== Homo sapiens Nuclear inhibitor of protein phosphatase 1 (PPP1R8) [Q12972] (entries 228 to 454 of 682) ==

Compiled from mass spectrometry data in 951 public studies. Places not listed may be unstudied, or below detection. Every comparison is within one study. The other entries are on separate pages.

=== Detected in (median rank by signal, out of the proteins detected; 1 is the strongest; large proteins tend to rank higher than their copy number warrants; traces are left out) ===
cerebral organoids  #2100 of 5700 (8 studies, middle half 1900 to 2400)
HMy2.C1R cells  #2400 of 7700 (1 study)
HAP1 cells  #2300 of 7000 (12 studies, middle half 1800 to 2500)
BLM cells  #2400 of 7700 (1 study)
BEAS-2B cells  #2000 of 5100 (2 studies, 1500 to 2500)
CD4+CCR6+ T cells  #2000 of 5000 (1 study)
THP-1 cells (Homo sapiens with Semliki Forest virus)  #2000 of 4900 (1 study)
HEL cells  #2100 of 5500 (1 study)
Burkitt lymphoma tumor  #2000 of 4900 (1 study)
SK-BR-3 cells  #2100 of 5600 (3 studies, 1400 to 3000)
dental pulp stem cells  #1900 of 4400 (1 study)
KM12SM cells  #2300 of 6700 (1 study)
pancreatic neuroendocrine neoplasm  #2400 of 7000 (1 study)
iPSC-derived neural cells  #2600 of 8300 (1 study)
NCI-H660 cells  #2700 of 9500 (1 study)
MCF7 and T47D cells  #2400 of 7400 (1 study)
giant cell tumor of bone cells  #2400 of 7000 (1 study)
DKFZ-BT66 cells  #2100 of 5700 (1 study)
trophectoderm-like cells  #2600 of 8600 (1 study)
cortical plate  #1400 of 2600 (1 study)
OCI cells  #1500 of 2900 (1 study)
THP-1 cells  #2000 of 4800 (17 studies, middle half 1700 to 2600)
NBL-S cells  #1800 of 3900 (1 study)
HPB-ALL cells  #1600 of 3200 (1 study)
A431 cells  #2200 of 6200 (4 studies, 1700 to 2900)
iPSC-derived neurons  #2300 of 6600 (5 studies, 1700 to 3300)
LS174T cells  #2000 of 4700 (2 studies, 1600 to 2300)
CD8+ T cells  #1500 of 2600 (1 study)
prostate cancer cells  #2600 of 8400 (2 studies, 2500 to 2800)
Ishikawa cells  #2100 of 5400 (2 studies, 2000 to 2200)
LUHMES cells  #2000 of 4700 (2 studies, 1300 to 2600)
pancreatic duct-like organoids  #2100 of 5200 (2 studies, 1900 to 2300)
CD8+ CAR-T cells  #2300 of 6400 (1 study)
1411H cells  #1300 of 2100 (1 study)
SW480 and SW620 cells  #1800 of 3700 (1 study)
CD8+ T cell clones  #1500 of 2800 (1 study)
glioma stem cells  #2700 of 8500 (2 studies, 2200 to 3200)
ARPE-19 cells  #2400 of 6600 (2 studies, 2300 to 2400)
HFFF2 cells (Homo sapiens with Human betaherpesvirus 5)  #2400 of 6800 (1 study)
KM12C cells  #2400 of 6800 (1 study)
293T cells  #2100 of 5400 (2 studies, 1700 to 2600)
SET-2 cells  #2200 of 5900 (1 study)
RPE1 cells  #2000 of 4600 (3 studies, 1400 to 2600)
PC-3 cells  #2300 of 6400 (9 studies, middle half 2100 to 2800)
chronic lymphocytic leukemia cells  #1800 of 3800 (3 studies, 1200 to 1900)
Huh7 cells (Homo sapiens with SARS coronavirus)  #2400 of 6500 (1 study)
K029A cells  #2400 of 6600 (1 study)
SNU-387 cells  #2300 of 6300 (2 studies, 2200 to 2500)
SW480 cells  #2400 of 6700 (8 studies, middle half 2100 to 2800)
U251 cells  #2200 of 5400 (3 studies, 1800 to 3000)
ovarian tumor  #2500 of 7300 (3 studies, 2500 to 3000)
esophagus  #2300 of 5800 (3 studies, 1800 to 4100)
JSQ-3 cells  #1700 of 3300 (1 study)
cartilage chondrocytes  #1600 of 3100 (1 study)
OVCAR-8 cells  #2400 of 6300 (2 studies, 2200 to 2500)
colorectal cancer organoids  #2400 of 6300 (2 studies, 1400 to 3400)
umbilical cord blood  #1400 of 2200 (1 study)
Calu-3 cells (Homo sapiens with Severe acute respiratory syndrome coronavirus 2)  #2600 of 7400 (4 studies, 1600 to 3700)
colorectal tumor  #2500 of 7000 (2 studies, 2300 to 2700)
skin tumor  #2400 of 6500 (1 study)
293T cells (Homo sapiens with Severe acute respiratory syndrome coronavirus 2)  #2600 of 7600 (1 study)
HLE-B3 cells  #2000 of 4600 (1 study)
BT-20 cells  #2700 of 8100 (1 study)
HFFF-TERT fibroblasts (Homo sapiens with Human betaherpesvirus 5)  #2500 of 7000 (2 studies, 2100 to 2900)
skin fibroblasts  #2100 of 5100 (4 studies, 1400 to 2600)
brain microvascular endothelial cells  #2100 of 4900 (5 studies, 1900 to 2900)
PeTa cells  #1800 of 3700 (1 study)
HT-1080 cells  #2500 of 6600 (4 studies, 1800 to 2900)
MOLM-13 cells  #2100 of 4800 (4 studies, 760 to 2700)
LN-229 cells  #1600 of 2900 (1 study)
transplanted colon organoids  #2100 of 4700 (1 study)
A2780 cells  #2600 of 7300 (3 studies, 660 to 2700)
MRC-5 cells (Homo sapiens with Simian adenovirus Y25 with Severe acute respiratory syndrome coronavirus 2)  #2300 of 5900 (1 study)
Flp-In 293 cells  #2700 of 7700 (1 study)
NUGC cells  #1400 of 2200 (1 study)
LNCaP AI cells  #2500 of 6700 (1 study)
T2 cells  #2100 of 4700 (1 study)
MRC-5 cells  #2400 of 5900 (1 study)
BT40 cells  #2100 of 4600 (1 study)
T cells  #1900 of 3900 (6 studies, 1400 to 3000)
Hs 578T cells  #2300 of 5600 (2 studies, 1600 to 3000)
AC16 cells  #2500 of 6500 (2 studies, 2400 to 2500)
MO3.13 cells  #1400 of 2000 (1 study)
tumor pericytes  #2300 of 5600 (1 study)
NB1 cells  #2800 of 8300 (2 studies, 2500 to 3100)
NCI-H1975 cells  #2700 of 7900 (1 study)
SK-N-BE(2)-C cells  #2100 of 4700 (1 study)
SEM cells  #2800 of 8100 (1 study)
MKN cells  #1500 of 2200 (1 study)
HEK293A cells  #2100 of 4400 (1 study)
Flp-In T-REx 293 cells  #2800 of 8300 (1 study)
SUP-T1 cells  #1600 of 2700 (2 studies, 1500 to 1700)
monocyte-derived macrophages  #2400 of 5800 (5 studies, 1100 to 3100)
endothelial cells  #2000 of 4300 (1 study)
H1299 cells  #2700 of 7300 (3 studies, 1900 to 3400)
bone marrow mesenchymal stem cells  #2600 of 7100 (1 study)
HCT-15 cells  #2400 of 5900 (2 studies, 2200 to 2600)
iPSC-derived endothelial cells  #2600 of 6700 (1 study)
N/TERT keratinocytes  #2100 of 4700 (1 study)
VCaP cells  #2500 of 6300 (2 studies, 2000 to 3000)
astrocytes (Homo sapiens with Human immunodeficiency virus 1 with Severe acute respiratory syndrome coronavirus 2)  #2300 of 5600 (1 study)
pheochromocytoma cells  #1900 of 3600 (1 study)
Calu-3 cells  #2700 of 7400 (2 studies, 1800 to 3700)
medulloblastoma tumor  #2900 of 8300 (1 study)
endometrium  #2000 of 4000 (1 study)
A549 cells (Homo sapiens with Severe acute respiratory syndrome coronavirus 2)  #2100 of 4500 (3 studies, 1900 to 3000)
SNU-423 cells  #2600 of 6600 (1 study)
H4 cells  #2300 of 5100 (1 study)
lung  #3000 of 8800 (3 studies, 2900 to 3800)
hepatocyte-like cells  #1800 of 3300 (1 study)
pericytes  #2600 of 6500 (1 study)
THP-1 macrophages  #2200 of 4900 (7 studies, 1300 to 3300)
WM239A cells  #2700 of 7200 (1 study)
PSN1 cells  #3000 of 8900 (1 study)
HK-2 cells  #2200 of 4600 (2 studies, 1500 to 2800)
HCCLM3 cells  #2400 of 5800 (1 study)
BT-474 cells  #2400 of 5800 (4 studies, 1600 to 3000)
MCF-7 cells  #2500 of 5900 (23 studies, middle half 2100 to 3200)
HT-29 cells  #2700 of 7100 (6 studies, 1600 to 3800)
internal thoracic artery endothelial cells  #1800 of 3000 (1 study)
fibroblasts (Homo sapiens with human cytomegalovirus)  #2600 of 6600 (1 study)
UM-UC-3 cells  #2300 of 5200 (1 study)
induced hepatocytes  #2500 of 5900 (1 study)
jejunal mucosa  #2600 of 6400 (1 study)
skin organoid epidermis  #2700 of 7100 (1 study)
MIA PaCa-2 cells  #2500 of 6100 (9 studies, middle half 2200 to 3300)
A-498 cells  #2800 of 7400 (1 study)
EBC-1 cells  #2700 of 7100 (1 study)
liver metastasis  #2700 of 7000 (1 study)
IMR-32 cells  #1800 of 3200 (1 study)
HepAD38 cells  #2200 of 4400 (1 study)
prefrontal cortex  #3000 of 8500 (1 study)
VM-Cub-1 cells  #1600 of 2400 (1 study)
mature monocyte-derived dendritic cells  #2000 of 3800 (1 study)
Ewing sarcoma xenograft tumors (Homo sapiens with Mus musculus)  #2400 of 5600 (1 study)
dermal lymphatic endothelial cells  #2200 of 4600 (1 study)
HUVEC  #2700 of 6500 (5 studies, 1900 to 3000)
T24 cells  #2500 of 5700 (3 studies, 2100 to 2600)
astrocytes (Homo sapiens with Severe acute respiratory syndrome coronavirus 2)  #2500 of 5600 (1 study)
astrocytes  #2500 of 5600 (1 study)
differentiated neural progenitor cells  #2600 of 5900 (1 study)
brain endothelial cells  #3100 of 8500 (1 study)
fibroblasts  #2800 of 7300 (3 studies, 2200 to 3500)
bronchial epithelial cells (Homo sapiens with Severe acute respiratory syndrome-related coronavirus)  #2400 of 5400 (1 study)
DU145 cells  #2600 of 6200 (2 studies, 1900 to 3300)
Huh7 cells (Homo sapiens with MERS coronavirus)  #2800 of 6900 (1 study)
WPMY-1 cells  #1800 of 3100 (1 study)
HEK293 Flp-In cells  #3100 of 8400 (1 study)
DAOY cells  #2600 of 5900 (2 studies, 2300 to 2900)
U-87 MG cells  #3000 of 7900 (2 studies, 2400 to 3500)
HMC3 cells  #3000 of 8100 (2 studies, 2400 to 3600)
A549-ACE2 cells  #2500 of 5700 (3 studies, 1300 to 2800)
bronchial epithelial cells  #2500 of 5500 (1 study)
kidney endothelial cells  #3100 of 8500 (1 study)
lung endothelial cells  #3100 of 8500 (1 study)
PNT1A cells  #2400 of 5300 (1 study)
KM12L4a cells  #2500 of 5600 (1 study)
SU-DIPGXIII cells  #1700 of 2600 (1 study)
A549-ACE2 cells (Homo sapiens with Severe acute respiratory syndrome coronavirus 2)  #2500 of 5700 (3 studies, 1400 to 2900)
A549 cells (Homo sapiens with Influenza B virus)  #2500 of 5300 (1 study)
DLD-1 cells  #2100 of 3800 (9 studies, middle half 1700 to 2400)
H9 embryonic stem cells  #2300 of 4600 (1 study)
HFF-1 cells  #2500 of 5400 (3 studies, 2100 to 3300)
HBLAK cells  #1700 of 2400 (1 study)
aortic endothelial cells  #3100 of 8600 (1 study)
renal proximal tubular epithelial cells (Homo sapiens with BK polyomavirus)  #2700 of 6400 (1 study)
LNCaP cells  #2700 of 6100 (6 studies, 1600 to 3500)
T47D cells  #2400 of 5200 (6 studies, 1600 to 3800)
HFFF2 cells  #2800 of 6700 (1 study)
THP-1 macrophages (Homo sapiens with Vaccinia virus)  #2900 of 7200 (1 study)
SK-MEL-147 cells  #3000 of 8000 (1 study)
stem cell-derived islets  #2300 of 4700 (1 study)
pancreatic cancer cells  #2900 of 7000 (2 studies, 710 to 5000)
SiHa cells (Homo sapiens with Human papillomavirus type 16)  #2200 of 3900 (1 study)
liver endothelial cells  #3200 of 8400 (1 study)
retinal pigment epithelium  #2900 of 7100 (1 study)
LGG275 astrocytoma cells  #2500 of 5300 (1 study)
MDA-MB-231 cells  #2500 of 5100 (27 studies, middle half 1800 to 2900)
dermal fibroblasts  #2600 of 5900 (5 studies, 1800 to 3700)
bronchial epithelial cells (Homo sapiens with Severe acute respiratory syndrome coronavirus 2)  #2500 of 5400 (1 study)
dermal microvascular endothelial cells  #2800 of 6700 (2 studies, 2700 to 2900)
brainstem organoids  #1900 of 3000 (1 study)
SW1463 cells  #3200 of 8600 (1 study)
diffuse intrinsic pontine glioma cells  #1800 of 2600 (1 study)
cardiac endothelial cells  #3200 of 8400 (1 study)
cultured cancer cells  #3200 of 8300 (1 study)
liver sinusoidal endothelial cells  #2900 of 6800 (1 study)
SeAx cells  #2100 of 3500 (1 study)
pericytes (Homo sapiens with Severe acute respiratory syndrome coronavirus 2)  #2800 of 6500 (1 study)
SUM159PT cells  #2600 of 5600 (5 studies, 2100 to 2900)
PEO1 cells  #2800 of 6300 (1 study)
BE(2)-C cells  #3100 of 7400 (1 study)
A549 cells  #2900 of 6400 (23 studies, middle half 2500 to 3100)
bladder cancer cell lines  #2500 of 4900 (1 study)
PC-3 and PC-3M cells  #1800 of 2600 (1 study)
pericytes (Homo sapiens with Human immunodeficiency virus 1 with Severe acute respiratory syndrome coronavirus 2)  #2900 of 6500 (1 study)
NCI-H1568 cells  #3000 of 7200 (1 study)
H1975 cells  #2000 of 3000 (1 study)
vertebra bone marrow  #2700 of 5400 (1 study)
breast tumor  #2400 of 4500 (4 studies, 1900 to 3400)
renal proximal tubular epithelial cells  #2900 of 6400 (1 study)
KGN cells  #2300 of 4100 (3 studies, 1500 to 2900)
iPSC-derived cortical neurons  #2700 of 5500 (2 studies, 2100 to 3300)
enteroids  #2900 of 6300 (1 study)
articular chondrocytes  #3100 of 7200 (1 study)
prostate cancer organoids  #3100 of 7100 (1 study)
MCF10A cells  #3000 of 6800 (6 studies, 2100 to 3900)
urothelial tumoroids  #2200 of 3800 (1 study)
A549 cells (Homo sapiens with Influenza A virus)  #3100 of 7100 (4 studies, 2200 to 3400)
pancreatic stellate cells  #2400 of 4200 (1 study)
glioblastoma tumor  #2100 of 3100 (1 study)
Panc 10.05 cells  #2700 of 5500 (1 study)
A431/CCKBR cells  #2200 of 3500 (1 study)
mesangial cells  #3000 of 6800 (1 study)
skin  #2100 of 3400 (2 studies, 1700 to 2600)
Caki-1 cells  #2100 of 3400 (1 study)
blood outgrowth endothelial cells  #3400 of 8300 (1 study)
ChiPS4 cells  #2300 of 3900 (1 study)
MUTZ-3 cells  #2400 of 4200 (1 study)
OMM2.5 cells  #2200 of 3400 (1 study)
SW1990 cells  #3100 of 7000 (1 study)
C-28/I2 cells  #2300 of 3800 (1 study)
HFF-1 cells (Homo sapiens with Human betaherpesvirus 5)  #2700 of 5100 (1 study)
head and neck squamous cell carcinoma tumor  #3600 of 9200 (1 study)
C3A cells  #2200 of 3400 (1 study)
A549 cells (Homo sapiens with Human adenovirus C serotype 5)  #2800 of 5600 (1 study)
Caki-2 cells  #2100 of 3300 (1 study)